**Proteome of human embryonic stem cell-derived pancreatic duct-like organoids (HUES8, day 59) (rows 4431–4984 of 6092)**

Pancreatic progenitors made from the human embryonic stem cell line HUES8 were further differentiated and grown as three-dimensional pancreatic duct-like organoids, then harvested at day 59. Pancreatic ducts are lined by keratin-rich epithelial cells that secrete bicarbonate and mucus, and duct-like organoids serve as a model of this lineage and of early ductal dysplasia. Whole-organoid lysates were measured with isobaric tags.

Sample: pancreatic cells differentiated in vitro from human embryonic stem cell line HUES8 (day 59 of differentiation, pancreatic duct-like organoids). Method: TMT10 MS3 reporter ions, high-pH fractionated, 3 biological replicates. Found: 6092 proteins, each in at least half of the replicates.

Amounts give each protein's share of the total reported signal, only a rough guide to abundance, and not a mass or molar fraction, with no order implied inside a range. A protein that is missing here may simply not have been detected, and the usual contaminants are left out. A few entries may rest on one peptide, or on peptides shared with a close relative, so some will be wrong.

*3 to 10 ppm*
symbol,protein
A1CF,APOBEC1 complementation factor
ABCB10,"ATP-binding cassette sub-family B member 10, mitochondrial"
ABCD1,ATP-binding cassette sub-family D member 1
ABI2,Abl interactor 2
ACAD10,Acyl-CoA dehydrogenase family member 10
ACBD7,Acyl-CoA-binding domain-containing protein 7
ACOT8,Acyl-coenzyme A thioesterase 8
ADAM17,Disintegrin and metalloproteinase domain-containing protein 17
ADAP1,Arf-GAP with dual PH domain-containing protein 1
AFTPH,Aftiphilin
AGPAT4,1-acyl-sn-glycerol-3-phosphate acyltransferase delta
AKAP7,
ALCAM,CD166 antigen
ALKBH4,Alpha-ketoglutarate-dependent dioxygenase alkB homolog 4
ALPL,"Alkaline phosphatase, tissue-nonspecific isozyme"
AMACR,Alpha-methylacyl-CoA racemase
AMDHD2,N-acetylglucosamine-6-phosphate deacetylase
ANKRD49,Ankyrin repeat domain-containing protein 49
ANKRD50,Ankyrin repeat domain-containing protein 50
ANKRD52,Serine/threonine-protein phosphatase 6 regulatory ankyrin repeat subunit C
ANKZF1,tRNA endonuclease ANKZF1
AP1S1,AP-1 complex subunit sigma-1A
APOBEC3F,DNA dC->dU-editing enzyme APOBEC-3F
ARHGAP27,Rho GTPase-activating protein 27
ARID4B,AT-rich interactive domain-containing protein 4B
ARL14EP,ARL14 effector protein
ARL2BP,ADP-ribosylation factor-like protein 2-binding protein
ARMCX1,Armadillo repeat-containing X-linked protein 1
AS3MT,Arsenite methyltransferase
ASAP1,"Arf-GAP with SH3 domain, ANK repeat and PH domain-containing protein 1"
ATAD2B,ATPase family AAA domain-containing protein 2B
ATF3,Cyclic AMP-dependent transcription factor ATF-3
ATM,Serine-protein kinase ATM
ATP13A3,Polyamine-transporting ATPase 13A3
ATP5SL,
ATP6AP1,V-type proton ATPase subunit S1
ATXN3,Ataxin-3
AURKB,Aurora kinase B
AVEN,Cell death regulator Aven
B3GALTL,
B3GAT3,Galactosylgalactosylxylosylprotein 3-beta-glucuronosyltransferase 3
B4GALT5,"Beta-1,4-galactosyltransferase 5"
BAD,Bcl2-associated agonist of cell death
BCAP29,B-cell receptor-associated protein 29
BCKDK,Branched-chain alpha-ketoacid dehydrogenase kinase
BCL2L13,Bcl-2-like protein 13
BCL9,B-cell CLL/lymphoma 9 protein
BECN1,Beclin-1
BEND3,BEN domain-containing protein 3
BLOC1S3,Biogenesis of lysosome-related organelles complex 1 subunit 3
BNIP2,BCL2/adenovirus E1B 19 kDa protein-interacting protein 2
BOD1,Biorientation of chromosomes in cell division protein 1
BOLA1,BolA-like protein 1
BRAP,BRCA1-associated protein
BRAT1,Integrator complex assembly factor BRAT1
BRD1,Bromodomain-containing protein 1
BRD8,Bromodomain-containing protein 8
BRD9,Bromodomain-containing protein 9
BRMS1L,Breast cancer metastasis-suppressor 1-like protein
BUB1B,Mitotic checkpoint serine/threonine-protein kinase BUB1 beta
C10orf76,
C11orf73,
C12orf45,
C14orf119,Uncharacterized protein C14orf119
C18orf25,
C18orf8,
C2orf18,
C2orf72,Uncharacterized protein C2orf72
C2orf76,UPF0538 protein C2orf76
C5orf22,UPF0489 protein C5orf22
CADM1,Cell adhesion molecule 1
CALCOCO1,Calcium-binding and coiled-coil domain-containing protein 1
CAP2,Adenylyl cyclase-associated protein 2
CARD10,Caspase recruitment domain-containing protein 10
CARD11,Caspase recruitment domain-containing protein 11
CASC4,
CBX8,Chromobox protein homolog 8
CCDC117,Coiled-coil domain-containing protein 117
CCDC23,
CCND1,G1/S-specific cyclin-D1
CCNT1,Cyclin-T1
CCNYL1,Cyclin-Y-like protein 1
CD9,CD9 antigen
CDC123,Translation initiation factor eIF2 assembly protein
CDC42BPG,Serine/threonine-protein kinase MRCK gamma
CDH5,Cadherin-5
CDK17,Cyclin-dependent kinase 17
CDKAL1,Threonylcarbamoyladenosine tRNA methylthiotransferase
CDKN1C,Cyclin-dependent kinase inhibitor 1C
CDR2L,Cerebellar degeneration-related protein 2-like
CEACAM5,Cell adhesion molecule CEACAM5
CECR2,Chromatin remodeling regulator CECR2
CFAP36,Cilia- and flagella-associated protein 36
CHCHD1,Small ribosomal subunit protein mS37
CHD3,Chromodomain-helicase-DNA-binding protein 3
CHEK1,Serine/threonine-protein kinase Chk1
CHMP4C,Charged multivesicular body protein 4c
CHRAC1,Chromatin accessibility complex protein 1
CHURC1-FNTB,
CIB1,Calcium and integrin-binding protein 1
CIT,Citron Rho-interacting kinase
CKAP2,Cytoskeleton-associated protein 2
CLCC1,Chloride channel CLIC-like protein 1
CLIC6,Chloride intracellular channel protein 6
CLPTM1L,Lipid scramblase CLPTM1L
CLTCL1,Clathrin heavy chain 2
CMC2,COX assembly mitochondrial protein 2 homolog
CMIP,C-Maf-inducing protein
CNIH4,Protein cornichon homolog 4
CNN1,Calponin-1
CNOT8,CCR4-NOT transcription complex subunit 8
CNPY4,Protein canopy homolog 4
COBLL1,Cordon-bleu protein-like 1
COL6A2,Collagen alpha-2(VI) chain
COMMD1,COMM domain-containing protein 1
COMMD8,COMM domain-containing protein 8
COQ7,"NADPH-dependent 3-demethoxyubiquinone 3-hydroxylase, mitochondrial"
COX19,Cytochrome c oxidase assembly protein COX19
COX20,"Cytochrome c oxidase assembly protein COX20, mitochondrial"
CRLF3,Cytokine receptor-like factor 3
CROT,Peroxisomal carnitine O-octanoyltransferase
CTNND2,Catenin delta-2
CUL7,Cullin-7
CWF19L2,CWF19-like protein 2
CYTH2,Cytohesin-2
DAD1,Dolichyl-diphosphooligosaccharide--protein glycosyltransferase subunit DAD1
DCDC2,Doublecortin domain-containing protein 2
DCLK1,Serine/threonine-protein kinase DCLK1
DCP2,m7GpppN-mRNA hydrolase
DCX,Neuronal migration protein doublecortin
DDX28,Probable ATP-dependent RNA helicase DDX28
DECR2,"Peroxisomal 2,4-dienoyl-CoA reductase [(3E)-enoyl-CoA-producing]"
DGCR14,
DHX40,Probable ATP-dependent RNA helicase DHX40
DLG3,Disks large homolog 3
DMD,Dystrophin
DMXL1,DmX-like protein 1
DNAJB12,DnaJ homolog subfamily B member 12
DNAJB2,DnaJ homolog subfamily B member 2
DNAJC16,DnaJ homolog subfamily C member 16
DNTTIP1,Deoxynucleotidyltransferase terminal-interacting protein 1
DOK1,Docking protein 1
DSCC1,Sister chromatid cohesion protein DCC1
DTX3L,E3 ubiquitin-protein ligase DTX3L
DUS2,tRNA-dihydrouridine(20) synthase [NAD(P)+]-like
DUS3L,tRNA-dihydrouridine(47) synthase [NAD(P)(+)]-like
DYRK1A,Dual specificity tyrosine-phosphorylation-regulated kinase 1A
ECD,Protein ecdysoneless homolog
EEF1A2,Elongation factor 1-alpha 2
EIF4E2,Eukaryotic translation initiation factor 4E type 2
ELMSAN1,
ELP5,Elongator complex protein 5
ENDOD1,Endonuclease domain-containing 1 protein
EPT1,
ERCC3,General transcription and DNA repair factor IIH helicase/translocase subunit XPB
ERICH5,Glutamate-rich protein 5
ERP27,Endoplasmic reticulum resident protein 27
ERRFI1,ERBB receptor feedback inhibitor 1
ETNK1,Ethanolamine kinase 1
EXOSC3,Exosome complex component RRP40
EXTL2,Exostosin-like 2
EYA3,Protein phosphatase EYA3
EZH2,Histone-lysine N-methyltransferase EZH2
FAM177A1,Protein FAM177A1
FAM60A,
FAM96A,
FAT1,Protocadherin Fat 1
FBXO38,F-box only protein 38
FGFR1OP,
FOXA1,Hepatocyte nuclear factor 3-alpha
FOXK2,Forkhead box protein K2
FSD1,Fibronectin type III and SPRY domain-containing protein 1
GAB1,GRB2-associated-binding protein 1
GABARAPL2,Gamma-aminobutyric acid receptor-associated protein-like 2
GALK2,N-acetylgalactosamine kinase
GAN,Gigaxonin
GATSL2,
GBP1,Guanylate-binding protein 1
GCFC2,Intron Large complex component GCFC2
GCOM1,
GEMIN2,Gem-associated protein 2
GEMIN8,Gem-associated protein 8
GGCX,Vitamin K-dependent gamma-carboxylase
GHITM,Growth hormone-inducible transmembrane protein
GINS1,DNA replication complex GINS protein PSF1
GLT8D1,Glycosyltransferase 8 domain-containing protein 1
GNAI1,Guanine nucleotide-binding protein G(i) subunit alpha-1
GNG10,Guanine nucleotide-binding protein G(I)/G(S)/G(O) subunit gamma-10
GOLGA1,Golgin subfamily A member 1
GON7,EKC/KEOPS complex subunit GON7
GPN1,GPN-loop GTPase 1
GPR107,Protein GPR107
GPRC5C,G-protein coupled receptor family C group 5 member C
GRB10,Growth factor receptor-bound protein 10
GTF2H2C,General transcription factor IIH subunit 2-like protein
GTF2H4,General transcription factor IIH subunit 4
HABP4,Intracellular hyaluronan-binding protein 4
HDAC3,Histone deacetylase 3
HECTD3,E3 ubiquitin-protein ligase HECTD3
HIRA,Protein HIRA
HIST1H1D,
HLA-DQB1,"HLA class II histocompatibility antigen, DQ beta 1 chain"
HMG20B,SWI/SNF-related matrix-associated actin-dependent regulator of chromatin subfamily E member 1-related
HNF1B,Hepatocyte nuclear factor 1-beta
HNF4A,Hepatocyte nuclear factor 4-alpha
HOMER3,Homer protein homolog 3
HSF1,Heat shock factor protein 1
ICA1,Islet cell autoantigen 1
IFT81,Intraflagellar transport protein 81 homolog
IL1RAP,Interleukin-1 receptor accessory protein
IMPA2,Inositol monophosphatase 2
IMPACT,Protein IMPACT
INADL,
ING1,Inhibitor of growth protein 1
INTS4,Integrator complex subunit 4
INTS7,Integrator complex subunit 7
IQGAP3,Ras GTPase-activating-like protein IQGAP3
IQSEC1,IQ motif and SEC7 domain-containing protein 1
IRS2,Insulin receptor substrate 2
ITPK1,Inositol-tetrakisphosphate 1-kinase
ITPKC,Inositol-trisphosphate 3-kinase C
ITPR2,"Inositol 1,4,5-trisphosphate-gated calcium channel ITPR2"
ITSN2,Intersectin-2
KCTD12,BTB/POZ domain-containing protein KCTD12
KCTD5,BTB/POZ domain-containing protein KCTD5
KDM4A,Lysine-specific demethylase 4A
KDM4B,Lysine-specific demethylase 4B
KDSR,3-ketodihydrosphingosine reductase
KIAA0101,KIAA0101
KIAA2013,Uncharacterized protein KIAA2013
KIDINS220,Kinase D-interacting substrate of 220 kDa
KIF16B,Kinesin-like protein KIF16B
KIF22,Kinesin-like protein KIF22
KIF27,Kinesin-like protein KIF27
KIF4A,Chromosome-associated kinesin KIF4A
KIFAP3,Kinesin-associated protein 3
KLHDC4,Kelch domain-containing protein 4
KTI12,Protein KTI12 homolog
L1CAM,Neural cell adhesion molecule L1
LCLAT1,Lysocardiolipin acyltransferase 1
LEMD3,Inner nuclear membrane protein Man1
LENG8,Leukocyte receptor cluster member 8
LGALS8,Galectin-8
LIMD1,LIM domain-containing protein 1
LIPA,Lysosomal acid lipase/cholesteryl ester hydrolase
LLPH,Protein LLP homolog
LNPEP,Leucyl-cystinyl aminopeptidase
LRCH1,Leucine-rich repeat and calponin homology domain-containing protein 1
LZTS2,Leucine zipper putative tumor suppressor 2
MADD,MAP kinase-activating death domain protein
MAEA,E3 ubiquitin-protein transferase MAEA
MAFK,Transcription factor MafK
MAN2C1,Alpha-mannosidase 2C1
MAPK7,Mitogen-activated protein kinase 7
MARC1,
MBD2,Methyl-CpG-binding domain protein 2
MCUR1,Mitochondrial calcium uniporter regulator 1
MED23,Mediator of RNA polymerase II transcription subunit 23
MED27,Mediator of RNA polymerase II transcription subunit 27
MED28,Mediator of RNA polymerase II transcription subunit 28
MED4,Mediator of RNA polymerase II transcription subunit 4
METTL1,tRNA (guanine-N(7)-)-methyltransferase
METTL7A,
MFF,Mitochondrial fission factor
MGMT,Methylated-DNA--protein-cysteine methyltransferase
MGRN1,E3 ubiquitin-protein ligase MGRN1
MID1IP1,Mid1-interacting protein 1
MINK1,Misshapen-like kinase 1
MLST8,Target of rapamycin complex subunit LST8
MMGT1,ER membrane protein complex subunit 5
MOB2,MOB kinase activator 2
MPHOSPH8,M-phase phosphoprotein 8
MRPL2,Large ribosomal subunit protein uL2m
MRPL35,Large ribosomal subunit protein bL35m
MRPL42,Large ribosomal subunit protein mL42
MRPS14,Small ribosomal subunit protein uS14m
MSRB2,"Methionine-R-sulfoxide reductase B2, mitochondrial"
MTFR1L,Mitochondrial fission regulator 1-like
MTIF2,"Translation initiation factor IF-2, mitochondrial"
MTMR12,Myotubularin-related protein 12
MTMR14,"Phosphatidylinositol-3,5-bisphosphate 3-phosphatase MTMR14"
MVB12A,Multivesicular body subunit 12A
N4BP2,NEDD4-binding protein 2
NAA16,"N-alpha-acetyltransferase 16, NatA auxiliary subunit"
NAA38,"N-alpha-acetyltransferase 38, NatC auxiliary subunit"
NAA40,N-alpha-acetyltransferase 40
NABP2,SOSS complex subunit B1
NBEA,Neurobeachin
NCKIPSD,NCK-interacting protein with SH3 domain
NCOR2,Nuclear receptor corepressor 2
NDE1,Nuclear distribution protein nudE homolog 1
NDUFAF7,"Protein arginine methyltransferase NDUFAF7, mitochondrial"
NEXN,Nexilin
NF1,Neurofibromin
NFATC2IP,NFATC2-interacting protein
NMNAT1,Nicotinamide/nicotinic acid mononucleotide adenylyltransferase 1
NOL4L,Nucleolar protein 4-like
NOL8,Nucleolar protein 8
NOMO1,BOS complex subunit NOMO1
NRBF2,Nuclear receptor-binding factor 2
NSMCE1,Non-structural maintenance of chromosomes element 1 homolog
NSRP1,Nuclear speckle splicing regulatory protein 1
NSUN4,5-cytosine rRNA methyltransferase NSUN4
NUPL2,
ONECUT2,One cut domain family member 2
OTUD4,OTU domain-containing protein 4
PACS2,Phosphofurin acidic cluster sorting protein 2
PAK1IP1,p21-activated protein kinase-interacting protein 1
PAXIP1,PAX-interacting protein 1
PCDH1,Protocadherin-1
PCNT,Pericentrin
PCTP,Phosphatidylcholine transfer protein
PDCL,Phosducin-like protein
PDF,"Peptide deformylase, mitochondrial"
PDGFRB,Platelet-derived growth factor receptor beta
PDLIM2,PDZ and LIM domain protein 2
PHACTR2,Phosphatase and actin regulator 2
PHACTR4,Phosphatase and actin regulator 4
PHF10,PHD finger protein 10
PIK3R2,Phosphatidylinositol 3-kinase regulatory subunit beta
PIP4K2A,Phosphatidylinositol 5-phosphate 4-kinase type-2 alpha
PKIB,cAMP-dependent protein kinase inhibitor beta
PLEKHF2,Pleckstrin homology domain-containing family F member 2
PLK1,Serine/threonine-protein kinase PLK1
PLXNB1,Plexin-B1
PNPLA8,Calcium-independent phospholipase A2-gamma
POLE4,DNA polymerase epsilon subunit 4
POLR2J1,
POLR3D,DNA-directed RNA polymerase III subunit RPC4
POMP,Proteasome maturation protein
POP1,Ribonucleases P/MRP protein subunit POP1
POU5F1,"POU domain, class 5, transcription factor 1"
PPAN,Suppressor of SWI4 1 homolog
PPAPDC2,
PPDPF,Pancreatic progenitor cell differentiation and proliferation factor
PPIL2,RING-type E3 ubiquitin-protein ligase PPIL2
PPP2R2D,Serine/threonine-protein phosphatase 2A 55 kDa regulatory subunit B delta isoform
PPP3CB,Serine/threonine-protein phosphatase 2B catalytic subunit beta isoform
PPP6R1,Serine/threonine-protein phosphatase 6 regulatory subunit 1
PRKAR2B,cAMP-dependent protein kinase type II-beta regulatory subunit
PRKCZ,Protein kinase C zeta type
PROSER2,Proline and serine-rich protein 2
PROX1,Prospero homeobox protein 1
PRR12,Proline-rich protein 12
PRR36,Proline-rich protein 36
PSMG1,Proteasome assembly chaperone 1
PTPN13,Tyrosine-protein phosphatase non-receptor type 13
PTRH1,Peptidyl-tRNA hydrolase
PUS3,tRNA pseudouridine(38/39) synthase
PYCARD,Apoptosis-associated speck-like protein containing a CARD
PYURF,"Protein preY, mitochondrial"
QSOX1,Sulfhydryl oxidase 1
RAB12,Ras-related protein Rab-12
RAB24,Ras-related protein Rab-24
RAB2B,Ras-related protein Rab-2B
RAB3IP,Rab-3A-interacting protein
RABEPK,Rab9 effector protein with kelch motifs
RABGAP1L,
RABIF,Guanine nucleotide exchange factor MSS4
RABL2B,Rab-like protein 2B
RACGAP1,Rac GTPase-activating protein 1
RALGAPA2,Ral GTPase-activating protein subunit alpha-2
RANBP6,Ran-binding protein 6
RAP2C,Ras-related protein Rap-2c
RBM28,RNA-binding protein 28
RBM34,RNA-binding protein 34
RBM45,RNA-binding protein 45
RBMX2,"RNA-binding motif protein, X-linked 2"
RC3H1,Roquin-1
RCOR3,REST corepressor 3
RECQL5,ATP-dependent DNA helicase Q5
REEP3,Receptor expression-enhancing protein 3
RELL1,RELT-like protein 1
RFC1,Replication factor C subunit 1
RICTOR,Rapamycin-insensitive companion of mTOR
RMND1,Required for meiotic nuclear division protein 1 homolog
RMND5A,E3 ubiquitin-protein transferase RMND5A
RND3,Rho-related GTP-binding protein RhoE
RNF121,E3 ubiquitin ligase RNF121
RNF126,E3 ubiquitin-protein ligase RNF126
RNF181,E3 ubiquitin-protein ligase RNF181
RNF219,
RNF31,E3 ubiquitin-protein ligase RNF31
ROR2,Tyrosine-protein kinase transmembrane receptor ROR2
RPAP1,RNA polymerase II-associated protein 1
RPL7L1,Ribosomal protein uL30-like
RPP25L,Ribonuclease P protein subunit p25-like protein
RPS6KB1,Ribosomal protein S6 kinase beta-1
RPTOR,Regulatory-associated protein of mTOR
RRAGC,Ras-related GTP-binding protein C
RRAS,Ras-related protein R-Ras
RREB1,Ras-responsive element-binding protein 1
RWDD1,RWD domain-containing protein 1
RWDD4,RWD domain-containing protein 4
RXRB,Retinoic acid receptor RXR-beta
SAAL1,Protein SAAL1
SALL2,Sal-like protein 2
SCD5,Stearoyl-CoA desaturase 5
SCO2,"Protein SCO2 homolog, mitochondrial"
SDE2,Splicing regulator SDE2
SDSL,Serine dehydratase-like
SELO,
SETD1A,Histone-lysine N-methyltransferase SETD1A
SETD2,Histone-lysine N-methyltransferase SETD2
SETMAR,Histone-lysine N-methyltransferase SETMAR
SFRP5,Secreted frizzled-related protein 5
SFT2D3,Vesicle transport protein SFT2C
SH3BP4,SH3 domain-binding protein 4
SIN3B,Paired amphipathic helix protein Sin3b
SIPA1L1,Signal-induced proliferation-associated 1-like protein 1
SLC12A9,Solute carrier family 12 member 9
SLC16A1,Monocarboxylate transporter 1
SLC16A3,Monocarboxylate transporter 4
SLC27A1,Long-chain fatty acid transport protein 1
SLC27A4,Long-chain fatty acid transport protein 4
SLC35A2,UDP-galactose translocator
SLC39A14,Metal cation symporter ZIP14
SLC7A1,High affinity cationic amino acid transporter 1
SMAP2,Stromal membrane-associated protein 2
SMG9,Nonsense-mediated mRNA decay factor SMG9
SMIM20,Small integral membrane protein 20
SMPD1,Sphingomyelin phosphodiesterase
SMPDL3A,Cyclic GMP-AMP phosphodiesterase SMPDL3A
SMPDL3B,Acid sphingomyelinase-like phosphodiesterase 3b
SNAPIN,SNARE-associated protein Snapin
SNTB2,Beta-2-syntrophin
SNUPN,Snurportin-1
SNX33,Sorting nexin-33
SNX8,Sorting nexin-8
SORBS1,Sorbin and SH3 domain-containing protein 1
SORL1,Sortilin-related receptor
SOS1,Son of sevenless homolog 1
SOX17,Transcription factor SOX-17
SOX4,Transcription factor SOX-4
SPATA5L1,
SPG21,Maspardin
SPG7,Mitochondrial inner membrane m-AAA protease component paraplegin
SRCAP,Helicase SRCAP
SRFBP1,Serum response factor-binding protein 1
SRGAP2,SLIT-ROBO Rho GTPase-activating protein 2
SSNA1,Microtubule nucleation factor SSNA1
SSSCA1,
ST14,Suppressor of tumorigenicity 14 protein
STAG1,Cohesin subunit SA-1
STAT5B,Signal transducer and activator of transcription 5B
STXBP5,Syntaxin-binding protein 5
SYNPO,Synaptopodin
SYPL1,Synaptophysin-like protein 1
TAMM41,"Phosphatidate cytidylyltransferase, mitochondrial"
TBC1D22B,TBC1 domain family member 22B
TBC1D24,TBC1 domain family member 24
TBCK,TBC domain-containing protein kinase-like protein
TBL1X,F-box-like/WD repeat-containing protein TBL1X
TBX2,T-box transcription factor TBX2
TCEAL3,Transcription elongation factor A protein-like 3
TCF20,Transcription factor 20
TCP11L1,T-complex protein 11-like protein 1
TDRD3,Tudor domain-containing protein 3
TERF2,Telomeric repeat-binding factor 2
TEX264,Testis-expressed protein 264
TGM2,Protein-glutamine gamma-glutamyltransferase 2
THADA,tRNA (32-2'-O)-methyltransferase regulator THADA
THEM4,Acyl-coenzyme A thioesterase THEM4
TMEM126A,Transmembrane protein 126A
TMEM184C,Transmembrane protein 184C
TMEM230,Transmembrane protein 230
TMEM30A,Cell cycle control protein 50A
TMEM33,Transmembrane protein 33
TMEM55B,
TMEM63B,Mechanosensitive cation channel TMEM63B
TMEM87A,Transmembrane protein 87A
TNFRSF10B,Tumor necrosis factor receptor superfamily member 10B
TOP3B,DNA topoisomerase 3-beta-1
TPBG,Trophoblast glycoprotein
TRAF4,TNF receptor-associated factor 4
TRAM1,Translocating chain-associated membrane protein 1
TRAPPC11,Trafficking protein particle complex subunit 11
TRAPPC6A,Trafficking protein particle complex subunit 6A
TRIM27,Zinc finger protein RFP
TRIO,Triple functional domain protein
TRNAU1AP,tRNA selenocysteine 1-associated protein 1
TSC1,Hamartin
TSC22D2,TSC22 domain family protein 2
TTC21B,Tetratricopeptide repeat protein 21B
TTC5,Tetratricopeptide repeat protein 5
TTC9,Tetratricopeptide repeat protein 9A
TTI1,TELO2-interacting protein 1 homolog
TTI2,TELO2-interacting protein 2
TTK,Dual specificity protein kinase TTK
TTN,Titin
TTYH1,Protein tweety homolog 1
TUBAL3,Tubulin alpha chain-like 3
TUFT1,Tuftelin
UBASH3B,Ubiquitin-associated and SH3 domain-containing protein B
UBE2B,Ubiquitin-conjugating enzyme E2 B
UBE2C,Ubiquitin-conjugating enzyme E2 C
UBE2E1,Ubiquitin-conjugating enzyme E2 E1
UBE2G2,Ubiquitin-conjugating enzyme E2 G2
UBE2L6,Ubiquitin/ISG15-conjugating enzyme E2 L6
UBE2S,Ubiquitin-conjugating enzyme E2 S
UNC119,Protein unc-119 homolog A
UPP1,Uridine phosphorylase 1
UQCC1,Ubiquinol-cytochrome c reductase complex assembly factor 1
UQCR11,Cytochrome b-c1 complex subunit 10
USF1,Upstream stimulatory factor 1
USP28,Ubiquitin carboxyl-terminal hydrolase 28
VAMP2,Vesicle-associated membrane protein 2
VEZT,Vezatin
VGLL4,Transcription cofactor vestigial-like protein 4
VHL,von Hippel-Lindau disease tumor suppressor
VKORC1L1,Vitamin K epoxide reductase complex subunit 1-like protein 1
VPS37A,Vacuolar protein sorting-associated protein 37A
VPS72,Vacuolar protein sorting-associated protein 72 homolog
VTI1A,Vesicle transport through interaction with t-SNAREs homolog 1A
VWA1,von Willebrand factor A domain-containing protein 1
WAC,WW domain-containing adapter protein with coiled-coil
WBSCR16,
WDR13,WD repeat-containing protein 13
WDR41,WD repeat-containing protein 41
WDR46,WD repeat-containing protein 46
WDR54,WD repeat-containing protein 54
WDR55,WD repeat-containing protein 55
WDR59,GATOR2 complex protein WDR59
WDR91,WD repeat-containing protein 91
WDSUB1,"WD repeat, SAM and U-box domain-containing protein 1"
WEE1,Wee1-like protein kinase
WHSC1,
WRAP73,WD repeat-containing protein WRAP73
XIAP,E3 ubiquitin-protein ligase XIAP
XPNPEP3,Xaa-Pro aminopeptidase 3
YBEY,Endoribonuclease YbeY
YEATS4,YEATS domain-containing protein 4
YIF1A,Protein YIF1A
YIPF6,Protein YIPF6
YPEL5,Protein yippee-like 5
YRDC,Threonylcarbamoyl-AMP synthase
YTHDC2,3'-5' RNA helicase YTHDC2
ZC2HC1A,Zinc finger C2HC domain-containing protein 1A
ZFAND6,AN1-type zinc finger protein 6
ZFP36L2,mRNA decay activator protein ZFP36L2
ZFP91,E3 ubiquitin-protein ligase ZFP91
ZHX2,Zinc fingers and homeoboxes protein 2
ZNF143,Zinc finger protein 143
ZNF280C,Zinc finger protein 280C
ZNF281,Zinc finger protein 281
ZNF286A,Zinc finger protein 286A
ZNF318,Zinc finger protein 318
ZNF330,Zinc finger protein 330
ZNF346,Zinc finger protein 346
ZNF451,E3 SUMO-protein ligase ZNF451
ZNF609,Zinc finger protein 609
ZNF768,Zinc finger protein 768
ZWILCH,Protein zwilch homolog
ZZEF1,Zinc finger ZZ-type and EF-hand domain-containing protein 1